Vitis vinifera VIT_08s0007g01030 (NADP-dependent oxidoreductase domain-containing protein)

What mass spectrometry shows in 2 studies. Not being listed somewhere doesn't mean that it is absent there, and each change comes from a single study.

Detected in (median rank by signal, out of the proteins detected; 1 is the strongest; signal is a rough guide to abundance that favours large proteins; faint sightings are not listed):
- berry skin | #350 of 1000 (1 study)
- berry skin (Vitis vinifera with Vitis berlandieri with Vitis riparia) | #570 of 1000 (1 study)
- leaf petiole (Vitis vinifera with Grapevine red blotch virus) | #1800 of 4000 (1 study)
- leaf petiole | #2100 of 3900 (1 study)
- leaf (Vitis vinifera with Grapevine red blotch virus) | #1800 of 3000 (1 study)